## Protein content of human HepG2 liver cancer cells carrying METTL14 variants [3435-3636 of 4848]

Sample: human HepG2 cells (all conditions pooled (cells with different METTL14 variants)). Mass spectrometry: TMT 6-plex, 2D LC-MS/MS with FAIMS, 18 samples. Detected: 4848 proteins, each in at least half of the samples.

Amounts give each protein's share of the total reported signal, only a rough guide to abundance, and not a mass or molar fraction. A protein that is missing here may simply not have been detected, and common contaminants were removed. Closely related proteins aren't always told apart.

- HIF1AN – Hypoxia-inducible factor 1-alpha inhibitor	5 ppm
- RNF220 – E3 ubiquitin-protein ligase RNF220	5 ppm
- LACTB – Serine beta-lactamase-like protein LACTB, mitochondrial	5 ppm, seen in 16 of 18
- CTDSP1 – Carboxy-terminal domain RNA polymerase II polypeptide A small phosphatase 1	5 ppm, seen in 14 of 18
- RBBP5 – Retinoblastoma-binding protein 5	5 ppm
- SEZ6L2 – Seizure 6-like protein 2	5 ppm
- FRYL – Protein furry homolog-like	5 ppm, seen in 12 of 18
- USP28 – Ubiquitin carboxyl-terminal hydrolase 28	5 ppm, seen in 16 of 18
- PARP10 – Protein mono-ADP-ribosyltransferase PARP10	5 ppm, seen in 16 of 18
- COMMD8 – COMM domain-containing protein 8	4.9 ppm, seen in 14 of 18
- PPFIA1 – Liprin-alpha-1	4.9 ppm
- FMC1 – Protein FMC1 homolog	4.9 ppm
- CPQ – Carboxypeptidase Q	4.9 ppm, seen in 16 of 18
- SOWAHC – Ankyrin repeat domain-containing protein SOWAHC	4.9 ppm
- CD99 – CD99 antigen	4.9 ppm
- CISD1 – CDGSH iron-sulfur domain-containing protein 1	4.9 ppm, seen in 12 of 18
- COMMD7 – COMM domain-containing protein 7	4.9 ppm
- NT5C – 5'(3')-deoxyribonucleotidase, cytosolic type	4.9 ppm, seen in 12 of 18
- TNKS1BP1 – 182 kDa tankyrase-1-binding protein	4.9 ppm
- NEK7 – Serine/threonine-protein kinase Nek7	4.9 ppm, seen in 15 of 18
- NDUFS5 – NADH dehydrogenase [ubiquinone] iron-sulfur protein 5	4.9 ppm, seen in 15 of 18
- IMP3 – U3 small nucleolar ribonucleoprotein protein IMP3	4.8 ppm
- FBXW2 – F-box/WD repeat-containing protein 2	4.8 ppm, seen in 16 of 18
- UBE2G2 – Ubiquitin-conjugating enzyme E2 G2	4.8 ppm, seen in 17 of 18
- DCAF7 – DDB1- and CUL4-associated factor 7	4.8 ppm, seen in 15 of 18
- XRCC1 – DNA repair protein XRCC1	4.8 ppm
- EML2 – Echinoderm microtubule-associated protein-like 2	4.8 ppm, seen in 17 of 18
- UQCRH – Cytochrome b-c1 complex subunit 6, mitochondrial	4.8 ppm
- TRIM27 – Zinc finger protein RFP	4.8 ppm, seen in 16 of 18
- AOX1 – Aldehyde oxidase	4.8 ppm
- DAXX – Death domain-associated protein 6	4.8 ppm, seen in 11 of 18
- BRIX1 – Ribosome biogenesis protein BRX1 homolog	4.8 ppm
- RNF214 – RING finger protein 214	4.8 ppm, seen in 17 of 18
- NRBF2 – Nuclear receptor-binding factor 2	4.8 ppm, seen in 16 of 18
- CERS4 – Ceramide synthase 4	4.8 ppm, seen in 10 of 18
- BAG3 – BAG family molecular chaperone regulator 3	4.8 ppm, seen in 17 of 18
- SDCBP – Syntenin-1	4.8 ppm, seen in 14 of 18
- FBXL12 – F-box/LRR-repeat protein 12	4.7 ppm, seen in 16 of 18
- RIGI – Antiviral innate immune response receptor RIG-I	4.7 ppm, seen in 17 of 18
- EMC7 – Endoplasmic reticulum membrane protein complex subunit 7	4.7 ppm
- MTERF4 – Transcription termination factor 4, mitochondrial	4.7 ppm, seen in 17 of 18
- ECD – Protein ecdysoneless homolog	4.7 ppm, seen in 17 of 18
- MDC1 – Mediator of DNA damage checkpoint protein 1	4.7 ppm, seen in 15 of 18
- NEMF – Ribosome quality control complex subunit NEMF	4.7 ppm, seen in 11 of 18
- LAMTOR2 – Ragulator complex protein LAMTOR2	4.7 ppm, seen in 17 of 18
- IL1RN – Interleukin-1 receptor antagonist protein	4.7 ppm
- SH3GLB2 – Endophilin-B2	4.7 ppm
- CERS6 – Ceramide synthase 6	4.7 ppm, seen in 16 of 18
- TTI2 – TELO2-interacting protein 2	4.7 ppm, seen in 16 of 18
- AMACR – Alpha-methylacyl-CoA racemase	4.7 ppm, seen in 17 of 18
- BCAS2 – Pre-mRNA-splicing factor SPF27	4.7 ppm, seen in 17 of 18
- TOR1B – Torsin-1B	4.7 ppm, seen in 17 of 18
- NCKIPSD – NCK-interacting protein with SH3 domain	4.7 ppm
- EMC2 – ER membrane protein complex subunit 2	4.7 ppm, seen in 14 of 18
- ENTPD6 – Ectonucleoside triphosphate diphosphohydrolase 6	4.6 ppm
- RTKN – Rhotekin	4.6 ppm
- PFKFB2 – 6-phosphofructo-2-kinase/fructose-2,6-bisphosphatase 2	4.6 ppm
- NDE1 – Nuclear distribution protein nudE homolog 1	4.6 ppm, seen in 11 of 18
- PPFIBP1 – Liprin-beta-1	4.6 ppm, seen in 16 of 18
- ASCC1 – Activating signal cointegrator 1 complex subunit 1	4.6 ppm, seen in 15 of 18
- GGA3 – ADP-ribosylation factor-binding protein GGA3	4.6 ppm, seen in 16 of 18
- DUS1L – tRNA-dihydrouridine(16/17) synthase [NAD(P)(+)]-like	4.6 ppm
- ALG13 – UDP-N-acetylglucosamine transferase subunit ALG13	4.6 ppm, seen in 10 of 18
- MNAT1 – CDK-activating kinase assembly factor MAT1	4.6 ppm
- IK – Protein Red	4.6 ppm
- TRAF2 – TNF receptor-associated factor 2	4.6 ppm, seen in 17 of 18
- NELFA – Negative elongation factor A	4.6 ppm
- MFSD10 – Major facilitator superfamily domain-containing protein 10	4.6 ppm, seen in 16 of 18
- CASTOR2 – Cytosolic arginine sensor for mTORC1 subunit 2	4.6 ppm, seen in 17 of 18
- ARHGAP35 – Rho GTPase-activating protein 35	4.6 ppm, seen in 16 of 18
- HSBP1 – Heat shock factor-binding protein 1	4.6 ppm, seen in 12 of 18
- TRIP4 – Activating signal cointegrator 1	4.6 ppm, seen in 16 of 18
- GPALPP1 – GPALPP motifs-containing protein 1	4.5 ppm, seen in 17 of 18
- MRPL30 – Large ribosomal subunit protein uL30m	4.5 ppm, seen in 12 of 18
- EDEM3 – ER degradation-enhancing alpha-mannosidase-like protein 3	4.5 ppm, seen in 17 of 18
- WASHC3 – WASH complex subunit 3	4.5 ppm, seen in 16 of 18
- CRYZL1 – Quinone oxidoreductase-like protein 1	4.5 ppm, seen in 15 of 18
- HOGA1 – 4-hydroxy-2-oxoglutarate aldolase, mitochondrial	4.5 ppm, seen in 17 of 18
- PKP2 – Plakophilin-2	4.5 ppm
- IMMT – MICOS complex subunit MIC60	4.5 ppm
- SHC1 – SHC-transforming protein 1	4.5 ppm, seen in 17 of 18
- SLC27A4 – Long-chain fatty acid transport protein 4	4.5 ppm, seen in 17 of 18
- SYMPK – Symplekin	4.5 ppm
- BOD1 – Biorientation of chromosomes in cell division protein 1	4.5 ppm, seen in 17 of 18
- COMMD6 – COMM domain-containing protein 6	4.5 ppm, seen in 17 of 18
- ATAD2 – ATPase family AAA domain-containing protein 2	4.5 ppm
- NDUFC2/NDUFC2-KCTD14 – NADH dehydrogenase [ubiquinone] 1 subunit C2	4.5 ppm
- FIP1L1 – Pre-mRNA 3'-end-processing factor FIP1	4.5 ppm, seen in 16 of 18
- SGPL1 – Sphingosine-1-phosphate lyase 1	4.5 ppm
- APOM – Apolipoprotein M	4.5 ppm, seen in 12 of 18
- NDUFB10 – NADH dehydrogenase [ubiquinone] 1 beta subcomplex subunit 10	4.5 ppm, seen in 16 of 18
- PNISR – Arginine/serine-rich protein PNISR	4.4 ppm, seen in 15 of 18
- ZNF830 – Zinc finger protein 830	4.4 ppm, seen in 16 of 18
- TUBA4A – Tubulin alpha-4A chain	4.4 ppm, seen in 15 of 18
- CLCN5 – H(+)/Cl(-) exchange transporter 5	4.4 ppm, seen in 12 of 18
- PHF23 – PHD finger protein 23	4.4 ppm
- NOL7 – U3 small nucleolar RNA-associated protein NOL7	4.4 ppm
- DUS2 – tRNA-dihydrouridine(20) synthase [NAD(P)+]-like	4.4 ppm, seen in 16 of 18
- TMBIM1 – Protein lifeguard 3	4.4 ppm, seen in 16 of 18
- PAXBP1 – PAX3- and PAX7-binding protein 1	4.4 ppm, seen in 17 of 18
- NUDT8 – Mitochondrial coenzyme A diphosphatase NUDT8	4.4 ppm, seen in 15 of 18
- EXOSC3 – Exosome complex component RRP40	4.4 ppm, seen in 16 of 18
- PPP2R5C – Serine/threonine-protein phosphatase 2A 56 kDa regulatory subunit gamma isoform	4.4 ppm, seen in 12 of 18
- ZMAT2 – Zinc finger matrin-type protein 2	4.4 ppm, seen in 17 of 18
- ACAP2 – Arf-GAP with coiled-coil, ANK repeat and PH domain-containing protein 2	4.4 ppm, seen in 17 of 18
- AKT1S1 – Proline-rich AKT1 substrate 1	4.4 ppm, seen in 17 of 18
- VTI1A – Vesicle transport through interaction with t-SNAREs homolog 1A	4.4 ppm, seen in 17 of 18
- TRAPPC12 – Trafficking protein particle complex subunit 12	4.4 ppm, seen in 16 of 18
- ABHD12 – Lysophosphatidylserine lipase ABHD12	4.4 ppm, seen in 17 of 18
- RPUSD4 – Pseudouridylate synthase RPUSD4, mitochondrial	4.4 ppm, seen in 12 of 18
- RINT1 – RAD50-interacting protein 1	4.3 ppm, seen in 16 of 18
- PALM3 – Paralemmin-3	4.3 ppm, seen in 17 of 18
- HDDC2 – 5'-deoxynucleotidase HDDC2	4.3 ppm, seen in 15 of 18
- PIP4P1 – Type 1 phosphatidylinositol 4,5-bisphosphate 4-phosphatase	4.3 ppm
- UBE2Q1 – Ubiquitin-conjugating enzyme E2 Q1	4.3 ppm, seen in 17 of 18
- UNC119B – Protein unc-119 homolog B	4.3 ppm, seen in 16 of 18
- ITPK1 – Inositol-tetrakisphosphate 1-kinase	4.3 ppm, seen in 16 of 18
- COQ6 – Ubiquinone biosynthesis monooxygenase COQ6, mitochondrial	4.3 ppm
- CDK5RAP1 – Mitochondrial tRNA methylthiotransferase CDK5RAP1	4.3 ppm
- USP40 – Ubiquitin carboxyl-terminal hydrolase 40	4.3 ppm
- APH1A – Gamma-secretase subunit APH-1A	4.3 ppm, seen in 16 of 18
- WRAP53 – Telomerase Cajal body protein 1	4.3 ppm, seen in 12 of 18
- LRRC58 – Leucine-rich repeat-containing protein 58	4.3 ppm
- RABL3 – Rab-like protein 3	4.3 ppm, seen in 16 of 18
- BOP1 – Ribosome biogenesis protein BOP1	4.3 ppm
- VPS52 – Vacuolar protein sorting-associated protein 52 homolog	4.3 ppm, seen in 16 of 18
- UQCRQ – Cytochrome b-c1 complex subunit 8	4.3 ppm, seen in 12 of 18
- TMTC3 – Protein O-mannosyl-transferase TMTC3	4.3 ppm
- RPUSD3 – Mitochondrial mRNA pseudouridine synthase RPUSD3	4.3 ppm, seen in 16 of 18
- ARMC1 – Armadillo repeat-containing protein 1	4.2 ppm, seen in 17 of 18
- RAB22A – Ras-related protein Rab-22A	4.2 ppm
- MPDU1 – Mannose-P-dolichol utilization defect 1 protein	4.2 ppm, seen in 12 of 18
- SUPT4H1 – Transcription elongation factor SPT4	4.2 ppm, seen in 16 of 18
- ZC3H7B – Zinc finger CCCH domain-containing protein 7B	4.2 ppm, seen in 16 of 18
- EBNA1BP2 – Probable rRNA-processing protein EBP2	4.2 ppm, seen in 15 of 18
- CLPP – ATP-dependent Clp protease proteolytic subunit, mitochondrial	4.2 ppm, seen in 10 of 18
- SERPINA3 – Alpha-1-antichymotrypsin	4.2 ppm, seen in 16 of 18
- HBA1/HBZ – Hemoglobin subunit alpha	4.2 ppm
- NT5C3A – Cytosolic 5'-nucleotidase 3A	4.2 ppm
- MCRIP1 – Mapk-regulated corepressor-interacting protein 1	4.2 ppm, seen in 16 of 18
- ABCF2 – ATP-binding cassette sub-family F member 2	4.2 ppm, seen in 16 of 18
- GABPA – GA-binding protein alpha chain	4.2 ppm, seen in 16 of 18
- NDUFA13 – NADH dehydrogenase [ubiquinone] 1 alpha subcomplex subunit 13	4.2 ppm, seen in 15 of 18
- ACAD8 – Isobutyryl-CoA dehydrogenase, mitochondrial	4.2 ppm, seen in 16 of 18
- NOP16 – Nucleolar protein 16	4.2 ppm, seen in 16 of 18
- PIAS1 – E3 SUMO-protein ligase PIAS1	4.1 ppm, seen in 10 of 18
- HNF4A – Hepatocyte nuclear factor 4-alpha	4.1 ppm
- BAG4 – BAG family molecular chaperone regulator 4	4.1 ppm, seen in 14 of 18
- LGALS8 – Galectin-8	4.1 ppm
- ERBIN – Erbin	4.1 ppm, seen in 16 of 18
- ZWILCH – Protein zwilch homolog	4.1 ppm, seen in 16 of 18
- SMARCC1 – SWI/SNF complex subunit SMARCC1	4.1 ppm
- CYBA – Cytochrome b-245 light chain	4.1 ppm, seen in 12 of 18
- MLYCD – Malonyl-CoA decarboxylase, mitochondrial	4.1 ppm, seen in 17 of 18
- PFKP – ATP-dependent 6-phosphofructokinase, platelet type	4.1 ppm, seen in 17 of 18
- SOAT1 – Sterol O-acyltransferase 1	4.1 ppm
- GNAQ – Guanine nucleotide-binding protein G(q) subunit alpha	4.1 ppm, seen in 16 of 18
- RNF181 – E3 ubiquitin-protein ligase RNF181	4.1 ppm, seen in 16 of 18
- RPL7L1 – Ribosomal protein uL30-like	4.1 ppm, seen in 12 of 18
- CIP2A – Protein CIP2A	4.1 ppm, seen in 16 of 18
- CLCC1 – Chloride channel CLIC-like protein 1	4 ppm, seen in 16 of 18
- PURA – Transcriptional activator protein Pur-alpha	4 ppm
- COPRS – Coordinator of PRMT5 and differentiation stimulator	4 ppm, seen in 15 of 18
- SDC4 – Syndecan-4	4 ppm, seen in 17 of 18
- FAM98A – Protein FAM98A	4 ppm, seen in 17 of 18
- HACL1 – 2-hydroxyacyl-CoA lyase 1	4 ppm
- CANT1 – Soluble calcium-activated nucleotidase 1	4 ppm, seen in 16 of 18
- ARMCX3 – Armadillo repeat-containing X-linked protein 3	4 ppm, seen in 14 of 18
- CTSL – Procathepsin L	4 ppm, seen in 10 of 18
- TOR1AIP2 – Torsin-1A-interacting protein 2	4 ppm, seen in 15 of 18
- MAP1S – Microtubule-associated protein 1S	4 ppm, seen in 16 of 18
- EMG1 – Ribosomal RNA small subunit methyltransferase NEP1	4 ppm
- RBM33 – RNA-binding protein 33	4 ppm, seen in 16 of 18
- PRMT3 – Protein arginine N-methyltransferase 3	4 ppm
- OCIAD1 – OCIA domain-containing protein 1	4 ppm, seen in 16 of 18
- GMNN – Geminin	4 ppm, seen in 12 of 18
- DHX57 – Putative ATP-dependent RNA helicase DHX57	4 ppm, seen in 14 of 18
- CAMSAP3 – Calmodulin-regulated spectrin-associated protein 3	4 ppm
- INPP1 – Inositol polyphosphate 1-phosphatase	4 ppm, seen in 16 of 18
- PARD3 – Partitioning defective 3 homolog	4 ppm
- XRCC4 – DNA repair protein XRCC4	4 ppm, seen in 17 of 18
- FHOD1 – FH1/FH2 domain-containing protein 1	3.9 ppm, seen in 16 of 18
- SCRN2 – Secernin-2	3.9 ppm, seen in 16 of 18
- TRIP12 – E3 ubiquitin-protein ligase TRIP12	3.9 ppm
- PUDP – Pseudouridine-5'-phosphatase	3.9 ppm, seen in 17 of 18
- NUFIP2 – FMR1-interacting protein NUFIP2	3.9 ppm, seen in 16 of 18
- TAP2 – Antigen peptide transporter 2	3.9 ppm, seen in 15 of 18
- BUD13 – BUD13 homolog	3.9 ppm, seen in 12 of 18
- WASHC4 – WASH complex subunit 4	3.9 ppm, seen in 17 of 18
- PRNP – Major prion protein	3.9 ppm, seen in 16 of 18
- UNC13D – Protein unc-13 homolog D	3.9 ppm, seen in 12 of 18
- SNX8 – Sorting nexin-8	3.9 ppm, seen in 12 of 18
- BRI3BP – BRI3-binding protein	3.9 ppm, seen in 14 of 18
- ARMC8 – Armadillo repeat-containing protein 8	3.9 ppm, seen in 16 of 18
- MBD3 – Methyl-CpG-binding domain protein 3	3.9 ppm, seen in 12 of 18
- PUM2 – Pumilio homolog 2	3.9 ppm, seen in 17 of 18
- P3H4 – Endoplasmic reticulum protein SC65	3.9 ppm, seen in 16 of 18
- TRIM26 – Tripartite motif-containing protein 26	3.9 ppm, seen in 15 of 18
- SKP2 – S-phase kinase-associated protein 2	3.8 ppm, seen in 17 of 18
- KATNB1 – Katanin p80 WD40 repeat-containing subunit B1	3.8 ppm
- AIDA – Axin interactor, dorsalization-associated protein	3.8 ppm, seen in 10 of 18
- MAP3K4 – Mitogen-activated protein kinase kinase kinase 4	3.8 ppm, seen in 16 of 18